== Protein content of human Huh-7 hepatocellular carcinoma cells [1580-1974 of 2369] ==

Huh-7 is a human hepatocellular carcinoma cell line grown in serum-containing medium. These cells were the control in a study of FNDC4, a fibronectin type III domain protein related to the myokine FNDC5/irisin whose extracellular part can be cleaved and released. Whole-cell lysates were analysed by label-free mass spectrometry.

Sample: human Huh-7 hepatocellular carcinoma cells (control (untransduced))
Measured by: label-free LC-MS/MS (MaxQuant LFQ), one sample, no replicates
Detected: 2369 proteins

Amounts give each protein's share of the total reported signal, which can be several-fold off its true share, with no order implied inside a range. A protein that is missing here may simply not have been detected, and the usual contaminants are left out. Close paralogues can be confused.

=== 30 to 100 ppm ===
gene,accession,name
ABCB10,Q9NRK6,"ATP-binding cassette sub-family B member 10, mitochondrial"
ACAA1,P09110,"3-ketoacyl-CoA thiolase, peroxisomal"
ACOT13,Q9NPJ3,Acyl-coenzyme A thioesterase 13
ALDH2,P05091,"Aldehyde dehydrogenase, mitochondrial"
ALDOC,P09972,Fructose-bisphosphate aldolase C
APRT,P07741,Adenine phosphoribosyltransferase
ARPC5,O15511,Actin-related protein 2/3 complex subunit 5
ARPC5L,Q9BPX5,Actin-related protein 2/3 complex subunit 5-like protein
ASF1A,Q9Y294,Histone chaperone ASF1A
ATAD3B,Q5T9A4,ATPase family AAA domain-containing protein 3B
ATP2B3,Q16720,Plasma membrane calcium-transporting ATPase 3
ATP6V1H,Q9UI12,V-type proton ATPase subunit H
BAZ1B,Q9UIG0,Tyrosine-protein kinase BAZ1B
BTF3,P20290,Transcription factor BTF3
CCDC50,Q8IVM0,Coiled-coil domain-containing protein 50
CDK4,P11802,Cyclin-dependent kinase 4
CDV3,Q9UKY7,Protein CDV3 homolog
CGN,Q9P2M7,Cingulin
CLPP,Q16740,"ATP-dependent Clp protease proteolytic subunit, mitochondrial"
CNBP,P62633,CCHC-type zinc finger nucleic acid binding protein
COPS3,Q9UNS2,COP9 signalosome complex subunit 3
COPS7B,Q9H9Q2,COP9 signalosome complex subunit 7b
COTL1,Q14019,Coactosin-like protein
CPNE3,O75131,Copine-3
CPSF2,Q9P2I0,Cleavage and polyadenylation specificity factor subunit 2
CPSF6,Q16630,Cleavage and polyadenylation specificity factor subunit 6
CRKL,P46109,Crk-like protein
CSTF2,P33240,Cleavage stimulation factor subunit 2
CTSA,P10619,Lysosomal protective protein
CUL1,Q13616,Cullin-1
CYRIB,Q9NUQ9,CYFIP-related Rac1 interactor B
DDX47,Q9H0S4,Probable ATP-dependent RNA helicase DDX47
DDX54,Q8TDD1,ATP-dependent RNA helicase DDX54
DLST,P36957,"Dihydrolipoyllysine-residue succinyltransferase component of 2-oxoglutarate dehydrogenase complex, mitochondrial"
DNAJC7,Q99615,DnaJ homolog subfamily C member 7
DUSP3,P51452,Dual specificity protein phosphatase 3
DYNLRB1,Q9NP97,Dynein light chain roadblock-type 1
ECSIT,Q9BQ95,"Evolutionarily conserved signaling intermediate in Toll pathway, mitochondrial"
EFHD2,Q96C19,EF-hand domain-containing protein D2
EIF2A,Q9BY44,Eukaryotic translation initiation factor 2A
EIF4E,P06730,Eukaryotic translation initiation factor 4E
EIF5,P55010,Eukaryotic translation initiation factor 5
ELAC2,Q9BQ52,Zinc phosphodiesterase ELAC protein 2
ELOB,Q15370,Elongin-B
ELP3,Q9H9T3,Elongator complex protein 3
EPN1,Q9Y6I3,Epsin-1
EPS8,Q12929,Epidermal growth factor receptor kinase substrate 8
EPS8L2,Q9H6S3,Epidermal growth factor receptor kinase substrate 8-like protein 2
EXOSC10,Q01780,Exosome complex component 10
FAM98B,Q52LJ0,Protein FAM98B
FIP1L1,Q6UN15,Pre-mRNA 3'-end-processing factor FIP1
FN1,P02751,Fibronectin
GFM1,Q96RP9,"Elongation factor G, mitochondrial"
GOLGA4,Q13439,Golgin subfamily A member 4
GPRC5C,Q9NQ84,G-protein coupled receptor family C group 5 member C
GRSF1,Q12849,G-rich sequence factor 1
GXYLT1,Q4G148,Glucoside xylosyltransferase 1
HELLS,Q9NRZ9,Lymphoid-specific helicase
HMGCL,P35914,"Hydroxymethylglutaryl-CoA lyase, mitochondrial"
HNMT,P50135,Histamine N-methyltransferase
HSPBP1,Q9NZL4,Hsp70-binding protein 1
IPO4,Q8TEX9,Importin-4
IPO9,Q96P70,Importin-9
IRGQ,Q8WZA9,Immunity-related GTPase family Q protein
ISOC1,Q96CN7,Isochorismatase domain-containing protein 1
KIAA2013,Q8IYS2,Uncharacterized protein KIAA2013
KPNA4,O00629,Importin subunit alpha-3
L1RE1,Q9UN81,LINE-1 retrotransposable element ORF1 protein
LACTB,P83111,"Serine beta-lactamase-like protein LACTB, mitochondrial"
LAMC1,P11047,Laminin subunit gamma-1
LAMTOR1,Q6IAA8,Ragulator complex protein LAMTOR1
LRRC47,Q8N1G4,Leucine-rich repeat-containing protein 47
LSM4,Q9Y4Z0,U6 snRNA-associated Sm-like protein LSm4
LSM8,O95777,U6 snRNA-associated Sm-like protein LSm8
MCFD2,Q8NI22,Multiple coagulation factor deficiency protein 2
MMS19,Q96T76,MMS19 nucleotide excision repair protein homolog
MRPL24,Q96A35,Large ribosomal subunit protein uL24m
MRPS27,Q92552,Small ribosomal subunit protein mS27
NANS,Q9NR45,N-acetylneuraminate-9-phosphate synthase
NAT10,Q9H0A0,RNA cytidine acetyltransferase
NME2P1,O60361,Putative nucleoside diphosphate kinase
NMT1,P30419,Glycylpeptide N-tetradecanoyltransferase 1
NRP1,O14786,Neuropilin-1
NSUN2,Q08J23,RNA cytosine C(5)-methyltransferase NSUN2
NT5DC1,Q5TFE4,5'-nucleotidase domain-containing protein 1
NUP188,Q5SRE5,Nucleoporin NUP188
NUP37,Q8NFH4,Nucleoporin Nup37
NUP85,Q9BW27,Nuclear pore complex protein Nup85
NUP88,Q99567,Nuclear pore complex protein Nup88
OXSR1,O95747,Serine/threonine-protein kinase OSR1
PAFAH1B3,Q15102,Platelet-activating factor acetylhydrolase IB subunit alpha1
PAH,P00439,Phenylalanine-4-hydroxylase
PDS5B,Q9NTI5,Sister chromatid cohesion protein PDS5 homolog B
PFDN1,O60925,Prefoldin subunit 1
PFKM,P08237,"ATP-dependent 6-phosphofructokinase, muscle type"
PGM1,P36871,Phosphoglucomutase-1
PIR,O00625,Pirin
PITPNA,Q00169,Phosphatidylinositol transfer protein alpha isoform
PLA2G12B,Q9BX93,Group XIIB secretory phospholipase A2-like protein
PLCG1,P19174,"1-phosphatidylinositol 4,5-bisphosphate phosphodiesterase gamma-1"
PLD1,Q13393,Phospholipase D1
POLR2E,P19388,"DNA-directed RNA polymerases I, II, and III subunit RPABC1"
POP1,Q99575,Ribonucleases P/MRP protein subunit POP1
PPM1G,O15355,Protein phosphatase 1G
PPP3CA,Q08209,Protein phosphatase 3 catalytic subunit alpha
PROS1,P07225,Vitamin K-dependent protein S
PSIP1,O75475,PC4 and SFRS1-interacting protein
PTMS,P20962,Parathymosin
PTP4A1,Q93096,Protein tyrosine phosphatase type IVA 1
PUM3,Q15397,Pumilio homolog 3
QKI,Q96PU8,KH domain-containing RNA-binding protein QKI
RAB3D,O95716,Ras-related protein Rab-3D
RAE1,P78406,mRNA export factor RAE1
RBM10,P98175,RNA-binding protein 10
RCC2,Q9P258,Protein RCC2
RFC4,P35249,Replication factor C subunit 4
ROCK2,O75116,Rho-associated protein kinase 2
RRP1,P56182,Ribosomal RNA processing protein 1 homolog A
SAP18,O00422,Histone deacetylase complex subunit SAP18
SDF2L1,Q9HCN8,Stromal cell-derived factor 2-like protein 1
SEH1L,Q96EE3,Nucleoporin SEH1
SEPTIN11,Q9NVA2,Septin-11
SERPINB1,P30740,Leukocyte elastase inhibitor
SF3B4,Q15427,Splicing factor 3B subunit 4
SGTA,O43765,Small glutamine-rich tetratricopeptide repeat-containing protein alpha
SMARCC2,Q8TAQ2,SWI/SNF complex subunit SMARCC2
SMPD4,Q9NXE4,Sphingomyelin phosphodiesterase 4
SNAP29,O95721,Synaptosomal-associated protein 29
SSBP1,Q04837,"Single-stranded DNA-binding protein, mitochondrial"
STAG2,Q8N3U4,Cohesin subunit SA-2
TACC1,O75410,Transforming acidic coiled-coil-containing protein 1
TARS1,P26639,"Threonine--tRNA ligase 1, cytoplasmic"
TCERG1,O14776,Transcription elongation regulator 1
TIAL1,Q01085,Nucleolysin TIAR
TMED3,Q9Y3Q3,Transmembrane emp24 domain-containing protein 3
TMEM245,Q9H330,Transmembrane protein 245
TPP2,P29144,Tripeptidyl-peptidase 2
TRMT10C,Q7L0Y3,tRNA methyltransferase 10 homolog C
TXNL1,O43396,Thioredoxin-like protein 1
UBQLN4,Q9NRR5,Ubiquilin-4
UBXN7,O94888,UBX domain-containing protein 7
VPS26A,O75436,Vacuolar protein sorting-associated protein 26A
VPS4B,O75351,Vacuolar protein sorting-associated protein 4B
YLPM1,P49750,YLP motif-containing protein 1
YTHDF3,Q7Z739,YTH domain-containing family protein 3
ZC3HAV1,Q7Z2W4,Zinc finger CCCH-type antiviral protein 1
ZC3HAV1L,Q96H79,Zinc finger CCCH-type antiviral protein 1-like
ZNRD2,O60232,Protein ZNRD2

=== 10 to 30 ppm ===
gene,accession,protein_name
ACBD5,Q5T8D3,Acyl-CoA-binding domain-containing protein 5
ACSF2,Q96CM8,"Medium-chain acyl-CoA ligase ACSF2, mitochondrial"
ACTR1B,P42025,Beta-centractin
ACY1,Q03154,Aminoacylase-1
AKAP8L,Q9ULX6,A-kinase anchor protein 8-like
AKR1A1,P14550,Aldo-keto reductase family 1 member A1
ALDH7A1,P49419,Alpha-aminoadipic semialdehyde dehydrogenase
AMACR,Q9UHK6,Alpha-methylacyl-CoA racemase
AP1S1,P61966,AP-1 complex subunit sigma-1A
AP3M1,Q9Y2T2,AP-3 complex subunit mu-1
APEH,P13798,Acylamino-acid-releasing enzyme
AQR,O60306,RNA helicase aquarius
ARG1,P05089,Arginase-1
ARID1A,O14497,AT-rich interactive domain-containing protein 1A
ARL8A,Q96BM9,ADP-ribosylation factor-like protein 8A
ARMC1,Q9NVT9,Armadillo repeat-containing protein 1
ARPC1A,Q92747,Actin-related protein 2/3 complex subunit 1A
ATP6V1F,Q16864,V-type proton ATPase subunit F
ATP6V1G1,O75348,V-type proton ATPase subunit G 1
BACC1,Q8IXM2,BPTF-associated chromatin complex component 1
BCKDHA,P12694,"2-oxoisovalerate dehydrogenase subunit alpha, mitochondrial"
BMS1,Q14692,Ribosome biogenesis protein BMS1 homolog
BPNT1,O95861,"3'(2'),5'-bisphosphate nucleotidase 1"
BRD4,O60885,Bromodomain-containing protein 4
BTF3L4,Q96K17,Transcription factor BTF3 homolog 4
BYSL,Q13895,Bystin
CA2,P00918,Carbonic anhydrase 2
CD2AP,Q9Y5K6,CD2-associated protein
CFL2,Q9Y281,Cofilin-2
CIAO1,O76071,Probable cytosolic iron-sulfur protein assembly protein CIAO1
CKAP5,Q14008,Cytoskeleton-associated protein 5
COPS7A,Q9UBW8,COP9 signalosome complex subunit 7a
COPS8,Q99627,COP9 signalosome complex subunit 8
CRNKL1,Q9BZJ0,Crooked neck-like protein 1
CRTAP,O75718,Cartilage-associated protein
CRYZ,Q08257,Quinone oxidoreductase
CSNK2B,P67870,Casein kinase II subunit beta
CSTB,P04080,Cystatin-B
CTBP1,Q13363,C-terminal-binding protein 1
CTSC,P53634,Dipeptidyl peptidase 1
DAP3,P51398,Small ribosomal subunit protein mS29
DBNL,Q9UJU6,Drebrin-like protein
DCAF13,Q9NV06,DDB1- and CUL4-associated factor 13
DCTN4,Q9UJW0,Dynactin subunit 4
DDT,P30046,D-dopachrome decarboxylase
DDX27,Q96GQ7,Probable ATP-dependent RNA helicase DDX27
DDX56,Q9NY93,Probable ATP-dependent RNA helicase DDX56
DECR2,Q9NUI1,"Peroxisomal 2,4-dienoyl-CoA reductase [(3E)-enoyl-CoA-producing]"
DERA,Q9Y315,Deoxyribose-phosphate aldolase
DIMT1,Q9UNQ2,Dimethyladenosine transferase
DNAJB1,P25685,DnaJ homolog subfamily B member 1
DNAJC19,Q96DA6,Mitochondrial import inner membrane translocase subunit TIM14
DNAJC8,O75937,DnaJ homolog subfamily C member 8
DYNLT1,P63172,Dynein light chain Tctex-type 1
ECI2,O75521,Enoyl-CoA delta isomerase 2
EIF1AX,P47813,"Eukaryotic translation initiation factor 1A, X-chromosomal"
EIF2B5,Q13144,Translation initiation factor eIF2B subunit epsilon
ENY2,Q9NPA8,Transcription and mRNA export factor ENY2
EPS15L1,Q9UBC2,Epidermal growth factor receptor substrate 15-like 1
EXOSC2,Q13868,Exosome complex component RRP4
FABP5,Q01469,Fatty acid-binding protein 5
FARP1,Q9Y4F1,"FERM, ARHGEF and pleckstrin domain-containing protein 1"
FARSA,Q9Y285,Phenylalanine--tRNA ligase alpha subunit
FBXO2,Q9UK22,F-box only protein 2
FBXO22,Q8NEZ5,F-box only protein 22
FMR1,Q06787,Fragile X messenger ribonucleoprotein 1
FNBP1L,Q5T0N5,Formin-binding protein 1-like
GAA,P10253,Lysosomal alpha-glucosidase
GADD45GIP1,Q8TAE8,Large ribosomal subunit protein mL64
GAR1,Q9NY12,H/ACA ribonucleoprotein complex subunit 1
GATAD2A,Q86YP4,Transcriptional repressor p66-alpha
GEMIN5,Q8TEQ6,Gem-associated protein 5
GGA1,Q9UJY5,ADP-ribosylation factor-binding protein GGA1
GLDC,P23378,"Glycine dehydrogenase (decarboxylating), mitochondrial"
GLOD4,Q9HC38,Glyoxalase domain-containing protein 4
GMFB,P60983,Glia maturation factor beta
GOPC,Q9HD26,Golgi-associated PDZ and coiled-coil motif-containing protein
GPKOW,Q92917,G-patch domain and KOW motifs-containing protein
GYG1,P46976,Glycogenin-1
H3-3A,P84243,Histone H3.3
HAX1,O00165,HCLS1-associated protein X-1
HDHD5,Q9BXW7,Haloacid dehalogenase-like hydrolase domain-containing 5
HINT2,Q9BX68,Adenosine 5'-monophosphoramidase HINT2
IARS2,Q9NSE4,"Isoleucine--tRNA ligase, mitochondrial"
IDI1,Q13907,Isopentenyl-diphosphate Delta-isomerase 1
IMP3,Q9NV31,U3 small nucleolar ribonucleoprotein protein IMP3
IMP4,Q96G21,U3 small nucleolar ribonucleoprotein protein IMP4
ISG15,P05161,Ubiquitin-like protein ISG15
ITM2B,Q9Y287,Integral membrane protein 2B
IWS1,Q96ST2,Protein IWS1 homolog
JPT2,Q9H910,Jupiter microtubule associated homolog 2
KDM2A,Q9Y2K7,Lysine-specific demethylase 2A
KPNA6,O60684,Importin subunit alpha-7
LARP4,Q71RC2,La-related protein 4
LIG1,P18858,DNA ligase 1
LRRFIP2,Q9Y608,Leucine-rich repeat flightless-interacting protein 2
LSM12,Q3MHD2,Protein LSM12
LYAR,Q9NX58,Cell growth-regulating nucleolar protein
LYPLA1,O75608,Acyl-protein thioesterase 1
MAT2A,P31153,S-adenosylmethionine synthase isoform type-2
ME2,P23368,"NAD-dependent malic enzyme, mitochondrial"
MESD,Q14696,LRP chaperone MESD
METAP2,P50579,Methionine aminopeptidase 2
MKI67,P46013,Proliferation marker protein Ki-67
MPST,P25325,3-mercaptopyruvate sulfurtransferase
MRPL1,Q9BYD6,Large ribosomal subunit protein uL1m
MRPL10,Q7Z7H8,Large ribosomal subunit protein uL10m
MRPL11,Q9Y3B7,Large ribosomal subunit protein uL11m
MRPL13,Q9BYD1,Large ribosomal subunit protein uL13m
MRPL15,Q9P015,Large ribosomal subunit protein uL15m
MRPL16,Q9NX20,Large ribosomal subunit protein uL16m
MRPL17,Q9NRX2,Large ribosomal subunit protein bL17m
MRPL19,P49406,Large ribosomal subunit protein bL19m
MRPL21,Q7Z2W9,Large ribosomal subunit protein bL21m
MRPL22,Q9NWU5,Large ribosomal subunit protein uL22m
MRPL27,Q9P0M9,Large ribosomal subunit protein bL27m
MRPL3,P09001,Large ribosomal subunit protein uL3m
MRPL41,Q8IXM3,Large ribosomal subunit protein mL41
MRPL43,Q8N983,Large ribosomal subunit protein mL43
MRPL44,Q9H9J2,Large ribosomal subunit protein mL44
MRPL45,Q9BRJ2,Large ribosomal subunit protein mL45
MRPL46,Q9H2W6,Large ribosomal subunit protein mL46
MRPL48,Q96GC5,Large ribosomal subunit protein mL48
MRPL49,Q13405,Large ribosomal subunit protein mL49
MRPL9,Q9BYD2,Large ribosomal subunit protein bL9m
MRPS17,Q9Y2R5,Small ribosomal subunit protein uS17m
MRPS18B,Q9Y676,Small ribosomal subunit protein mS40
MRPS2,Q9Y399,Small ribosomal subunit protein uS2m
MRPS23,Q9Y3D9,Small ribosomal subunit protein mS23
MRPS24,Q96EL2,Small ribosomal subunit protein uS3m
MRPS26,Q9BYN8,Small ribosomal subunit protein mS26
MRPS31,Q92665,Small ribosomal subunit protein mS31
MRPS5,P82675,Small ribosomal subunit protein uS5m
MRPS9,P82933,Small ribosomal subunit protein uS9m
MSH2,P43246,DNA mismatch repair protein Msh2
MSI2,Q96DH6,RNA-binding protein Musashi homolog 2
MTHFD1L,Q6UB35,"Monofunctional C1-tetrahydrofolate synthase, mitochondrial"
MVK,Q03426,Mevalonate kinase
MYDGF,Q969H8,Myeloid-derived growth factor
MYH14,Q7Z406,Myosin-14
MYO1D,O94832,Unconventional myosin-Id
NAA15,Q9BXJ9,"N-alpha-acetyltransferase 15, NatA auxiliary subunit"
NAA50,Q9GZZ1,N-alpha-acetyltransferase 50
NAMPT,P43490,Nicotinamide phosphoribosyltransferase
NARS2,Q96I59,Asparaginyl-tRNA synthetase
NCAPH,Q15003,Condensin complex subunit 2
NCBP2,P52298,Nuclear cap-binding protein subunit 2
NCOA5,Q9HCD5,Nuclear receptor coactivator 5
NEDD8,Q15843,Ubiquitin-like protein NEDD8
NFU1,Q9UMS0,"NFU1 iron-sulfur cluster scaffold homolog, mitochondrial"
NIBAN2,Q96TA1,Protein Niban 2
NIF3L1,Q9GZT8,NIF3-like protein 1
NOC3L,Q8WTT2,Nucleolar complex protein 3 homolog
NOL6,Q9H6R4,Nucleolar protein 6
NOL9,Q5SY16,Polynucleotide 5'-hydroxyl-kinase NOL9
NOP14,P78316,Nucleolar protein 14
NPM3,O75607,Nucleoplasmin-3
NUDT5,Q9UKK9,ADP-sugar pyrophosphatase
NUFIP2,Q7Z417,FMR1-interacting protein NUFIP2
NUTF2,P61970,Nuclear transport factor 2
NXF1,Q9UBU9,Nuclear RNA export factor 1
OGT,O15294,UDP-N-acetylglucosamine--peptide N-acetylglucosaminyltransferase 110 kDa subunit
OXA1L,Q15070,Mitochondrial inner membrane protein OXA1L
PATL1,Q86TB9,Protein PAT1 homolog 1
PCYOX1L,Q8NBM8,Prenylcysteine oxidase 1-like
PDHX,O00330,"Pyruvate dehydrogenase protein X component, mitochondrial"
PDIA5,Q14554,Protein disulfide-isomerase A5
PFDN4,Q9NQP4,Prefoldin subunit 4
PFKL,P17858,"ATP-dependent 6-phosphofructokinase, liver type"
PGLS,O95336,6-phosphogluconolactonase
PHACTR4,Q8IZ21,Phosphatase and actin regulator 4
PLBD2,Q8NHP8,Putative phospholipase B-like 2
PLEKHA5,Q9HAU0,Pleckstrin homology domain-containing family A member 5
PMM2,O15305,Phosphomannomutase 2
PNP,P00491,Purine nucleoside phosphorylase
POLR2B,P30876,DNA-directed RNA polymerase II subunit RPB2
POLR2C,P19387,DNA-directed RNA polymerase II subunit RPB3
PPA2,Q9H2U2,"Inorganic pyrophosphatase 2, mitochondrial"
PPID,Q08752,Peptidyl-prolyl cis-trans isomerase D
PPIF,P30405,"Peptidyl-prolyl cis-trans isomerase F, mitochondrial"
PPP1R7,Q15435,Protein phosphatase 1 regulatory subunit 7
PPP2R2A,P63151,Serine/threonine-protein phosphatase 2A 55 kDa regulatory subunit B alpha isoform
PPP5C,P53041,Serine/threonine-protein phosphatase 5
PSMD9,O00233,26S proteasome non-ATPase regulatory subunit 9
PTBP3,O95758,Polypyrimidine tract-binding protein 3
PTPN2,P17706,Tyrosine-protein phosphatase non-receptor type 2
PWP1,Q13610,Periodic tryptophan protein 1 homolog
PYGB,P11216,"Glycogen phosphorylase, brain form"
QDPR,P09417,Dihydropteridine reductase
RAB11FIP1,Q6WKZ4,Rab11 family-interacting protein 1
RAB34,Q9BZG1,Ras-related protein Rab-34
RAB3B,P20337,Ras-related protein Rab-3B
RAB3GAP2,Q9H2M9,Rab3 GTPase-activating protein non-catalytic subunit
RBM17,Q96I25,Splicing factor 45
RBM22,Q9NW64,Pre-mRNA-splicing factor RBM22
RDH13,Q8NBN7,Retinol dehydrogenase 13
RECQL,P46063,ATP-dependent DNA helicase Q1
RMDN1,Q96DB5,Regulator of microtubule dynamics protein 1
RPL7L1,Q6DKI1,Ribosomal protein uL30-like
RPRD1A,Q96P16,Regulation of nuclear pre-mRNA domain-containing protein 1A
RRM1,P23921,Ribonucleoside-diphosphate reductase large subunit
RRP9,O43818,U3 small nucleolar RNA-interacting protein 2
RSF1,Q96T23,Remodeling and spacing factor 1
S100A13,Q99584,Protein S100-A13
SARDH,Q9UL12,"Sarcosine dehydrogenase, mitochondrial"
SEC16A,O15027,Protein transport protein Sec16A
SH3BGRL3,Q9H299,SH3 domain-binding glutamic acid-rich-like protein 3
SLTM,Q9NWH9,SAFB-like transcription modulator
SMARCA4,P51532,SWI/SNF-related matrix-associated actin-dependent regulator of chromatin subfamily A member 4
SPINT1,O43278,Kunitz-type protease inhibitor 1
SPR,P35270,Sepiapterin reductase
SPRYD7,Q5W111,SPRY domain-containing protein 7
SRP68,Q9UHB9,Signal recognition particle subunit SRP68
SRSF5,Q13243,Serine/arginine-rich splicing factor 5
STUB1,Q9UNE7,E3 ubiquitin-protein ligase CHIP
SULT2A1,Q06520,Sulfotransferase 2A1
TACO1,Q9BSH4,Translational activator of cytochrome c oxidase 1
TAF15,Q92804,TATA-binding protein-associated factor 2N
TBCE,Q15813,Tubulin-specific chaperone E
TBL3,Q12788,Transducin beta-like protein 3
TEX10,Q9NXF1,Testis-expressed protein 10
TGM2,P21980,Protein-glutamine gamma-glutamyltransferase 2
THOC2,Q8NI27,THO complex subunit 2
TIA1,P31483,Cytotoxic granule associated RNA binding protein TIA1
TM9SF1,O15321,Transmembrane 9 superfamily member 1
TNFRSF10B,O14763,Tumor necrosis factor receptor superfamily member 10B
TOLLIP,Q9H0E2,Toll-interacting protein
TRAPPC3,O43617,Trafficking protein particle complex subunit 3
TRIP11,Q15643,Thyroid receptor-interacting protein 11
TSNAX,Q99598,Translin-associated protein X
TXNDC12,O95881,Thioredoxin domain-containing protein 12
TXNDC17,Q9BRA2,Thioredoxin domain-containing protein 17
UAP1,Q16222,UDP-N-acetylhexosamine pyrophosphorylase
UBXN1,Q04323,UBX domain-containing protein 1
UFD1,Q92890,Ubiquitin recognition factor in ER-associated degradation protein 1
UROD,P06132,Uroporphyrinogen decarboxylase
UTP18,Q9Y5J1,U3 small nucleolar RNA-associated protein 18 homolog
UTP3,Q9NQZ2,Something about silencing protein 10
VTA1,Q9NP79,Vacuolar protein sorting-associated protein VTA1 homolog
WASF2,Q9Y6W5,Actin-binding protein WASF2
WBP11,Q9Y2W2,WW domain-binding protein 11
WDR33,Q9C0J8,pre-mRNA 3' end processing protein WDR33
WDR43,Q15061,WD repeat-containing protein 43
XPNPEP1,Q9NQW7,Xaa-Pro aminopeptidase 1
XPNPEP3,Q9NQH7,Xaa-Pro aminopeptidase 3
XPO7,Q9UIA9,Exportin-7
XPOT,O43592,Exportin-T